# SCO6026 (Fatty acid oxidation complex alpha-subunit) in Streptomyces coelicolor

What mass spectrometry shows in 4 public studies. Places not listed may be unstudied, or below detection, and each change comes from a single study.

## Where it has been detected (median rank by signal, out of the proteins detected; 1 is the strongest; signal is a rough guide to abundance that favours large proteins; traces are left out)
* cultured cells [rank 780 of 1900 (4 studies, 260 to 1100)]

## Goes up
* strain 2H1I vs wild type [Streptomyces coelicolor colonies grown on SFM agar]: 3.1x (n=3)
* strain 9H1A vs wild type [Streptomyces coelicolor colonies grown on SFM agar]: 2.5x (n=3)